A0A287QLG6 (Ribosomal_L2_C domain-containing protein), Hordeum vulgare

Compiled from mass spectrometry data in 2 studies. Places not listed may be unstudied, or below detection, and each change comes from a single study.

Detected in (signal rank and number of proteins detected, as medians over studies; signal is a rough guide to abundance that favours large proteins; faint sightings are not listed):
- root; rank 140 of 1900 (1 study)
- shoot; rank 150 of 1800 (1 study)
- root tip; rank 260 of 3900 (1 study)

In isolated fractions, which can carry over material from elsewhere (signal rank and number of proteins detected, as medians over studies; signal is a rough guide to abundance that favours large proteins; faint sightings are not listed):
- root tip, chromosome-depleted fraction; rank 200 of 4200 (1 study)
- root tip, chromosomes; rank 330 of 3400 (1 study)